Gykl1, glycerol kinase, Rattus norvegicus

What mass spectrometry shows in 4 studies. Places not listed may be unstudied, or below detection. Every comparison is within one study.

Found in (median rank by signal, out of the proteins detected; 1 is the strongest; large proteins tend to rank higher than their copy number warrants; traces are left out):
spermatids | #160 of 4200 (1 study)
spermatocytes | #220 of 4300 (1 study)
testis | #920 of 4400 (2 studies, 860 to 970)
Sertoli cells | #2100 of 4400 (1 study)
heart left ventricle | #1900 of 3300 (1 study)
lung | #3300 of 5100 (1 study)

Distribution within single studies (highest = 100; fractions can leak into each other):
testis 100, kidney 98, skeletal muscle 41, lung 15

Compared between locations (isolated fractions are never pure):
lung vs kidney [Rattus norvegicus]: 7.1-fold lower (n=4)